**XP_005657854.1 (RNA-binding protein 3 isoform X2), Sus scrofa**

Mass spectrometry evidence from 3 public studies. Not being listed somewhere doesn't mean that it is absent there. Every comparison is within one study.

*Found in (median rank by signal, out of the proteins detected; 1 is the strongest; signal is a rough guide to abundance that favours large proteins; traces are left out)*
- muscle satellite cells  #150 of 2700 (1 study)
- skeletal muscle  #620 of 2100 (1 study)
- skeletal muscle (thigh)  #940 of 1700 (1 study)
- skeletal muscle (upper arm)  #1100 of 1600 (1 study)

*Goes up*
- DMD exon 52 deletion vs wild type, younger than 1 week — skeletal muscle of domestic pigs — 2.4× (n=4)

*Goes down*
- differentiated vs proliferating, DMD — satellite cells isolated from skeletal muscle of 3-day-old pigs and expanded in culture — 1.9× (n=4)